**DNA replication licensing factor Mcm2 (Mcm2) in Drosophila melanogaster**

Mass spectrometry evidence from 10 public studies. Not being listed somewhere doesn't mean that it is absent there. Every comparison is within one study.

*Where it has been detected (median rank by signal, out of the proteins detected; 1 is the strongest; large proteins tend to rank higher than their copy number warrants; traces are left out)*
- preblastoderm embryo extract  rank 180 of 2500 (1 study)
- S2R+ cells  rank 310 of 4200 (1 study)
- embryo  rank 390 of 1600 (1 study)
- S2 cells (Drosophila melanogaster with Cricket paralysis virus)  rank 420 of 1400 (1 study)
- S2 cells  rank 470 of 1400 (1 study)
- whole body  rank 1700 of 3100 (1 study)
- prepupa  rank 3300 of 6900 (1 study)
- larva  rank 3000 of 5100 (2 studies)

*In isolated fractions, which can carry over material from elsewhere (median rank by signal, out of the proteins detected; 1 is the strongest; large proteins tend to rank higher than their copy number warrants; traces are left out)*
- embryo, nuclear matrix  rank 160 of 1300 (1 study)
- L2-4 cells, soluble nuclear extract  rank 560 of 3800 (1 study)
- L2-4 cells, cytoplasm  rank 650 of 3300 (1 study)
- L2-4 cells, chromatin  rank 700 of 3400 (1 study)
- L2-4 cells, membranes  rank 780 of 3900 (1 study)
- embryo, nucleus  rank 780 of 3600 (1 study)